== Cytochrome P450 89A2 (CYP89A2), Arabidopsis thaliana ==

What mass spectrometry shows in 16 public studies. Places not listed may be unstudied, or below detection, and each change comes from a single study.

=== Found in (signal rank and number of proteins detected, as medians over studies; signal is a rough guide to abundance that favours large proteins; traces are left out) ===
  seed | rank 1100 of 7800 (1 study)
  shoot | rank 2100 of 6100 (2 studies, 1300 to 2900)
  rosette | rank 2100 of 4600 (2 studies, 1800 to 2400)
  leaf epidermis (Arabidopsis thaliana with Fusarium graminearum) | rank 2300 of 3600 (1 study)
  leaf epidermis | rank 2600 of 3700 (1 study)
  seedling | rank 2900 of 4500 (2 studies, 2800 to 3000)
  root | rank 3800 of 7100 (2 studies, 3600 to 4000)
  whole plant | rank 4300 of 7400 (2 studies, 2300 to 6400)

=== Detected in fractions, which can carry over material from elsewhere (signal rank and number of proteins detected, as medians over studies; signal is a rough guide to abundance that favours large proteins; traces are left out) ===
  seed, polysomes | rank 1300 of 6400 (1 study)

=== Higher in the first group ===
  ciaf1-1 mutant vs wild type Col-0, in leaves of mature rosette of Arabidopsis thaliana: 1.4-fold (n=2)
  Cvi-0 vs Col-0, imbibed seeds, polysomal fraction, in seeds of Arabidopsis thaliana accession Cvi-0 vs seeds of Arabidopsis thaliana accession Col-0: 3-fold (n=3)

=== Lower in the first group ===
  10 mM KNO3 vs 1 mM KNO3, in nlp7 mutant, in roots of 11-day-old Arabidopsis thaliana seedlings: 2-fold (n=4)
  10 mM KNO3 vs 1 mM KNO3, in anac mutant, in roots of 11-day-old Arabidopsis thaliana seedlings: 1.6-fold (n=3)
  carbon starvation vs control with carbon, in Arabidopsis thaliana Col-0 plants: quantified only in control (n=4)
  nitrogen starvation vs control with nitrogen, in atg5 knockout, in Arabidopsis thaliana plants: 1.8-fold (n=4)
  carbon starvation vs control with carbon, in atg8 nine-gene mutant, in Arabidopsis thaliana plants: 2.1-fold (n=4)

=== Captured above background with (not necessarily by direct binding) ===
  AHA-labelled click enrichment vs no-AHA control, in click-enriched newly synthesized proteins from Arabidopsis thaliana seedlings: 2.6-fold (n=4)

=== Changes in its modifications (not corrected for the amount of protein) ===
  K225 ubiquitination (K-ε-GG) (Q42602): dexamethasone (10 µM, 6 h, VND7 induction) vs mock, in VND7-VP16-GR line, in 10-day-old Arabidopsis thaliana seedlings: 2.1-fold higher (n=4)
  K418 ubiquitination (K-ε-GG) (Q42602): dexamethasone (10 µM, 6 h, VND7 induction) vs mock, in VND7-VP16-GR line, in 10-day-old Arabidopsis thaliana seedlings: quantified only in VND7 DEX (n=4)